Title: At1g63310, Uncharacterized protein At1g63310, Arabidopsis thaliana [AT1G63310]

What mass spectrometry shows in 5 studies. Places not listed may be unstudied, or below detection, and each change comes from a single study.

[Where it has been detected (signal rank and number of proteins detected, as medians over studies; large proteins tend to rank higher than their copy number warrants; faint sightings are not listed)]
leaf | no. 1600 of 4300 (1 study)
seedling | no. 2700 of 5800 (2 studies, 2300 to 3200)

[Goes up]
150 mM NaCl for 2 days vs untreated, in Col-0 [seedlings of Arabidopsis thaliana Col-0]: 1.6x (n=3)
snap33-1 mutant vs wild type [12-day-old Arabidopsis thaliana seedlings]: 3.4x (n=3)

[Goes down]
10 mM KNO3 vs 1 mM KNO3, in anac mutant [roots of 11-day-old Arabidopsis thaliana seedlings]: 3.1x (n=3)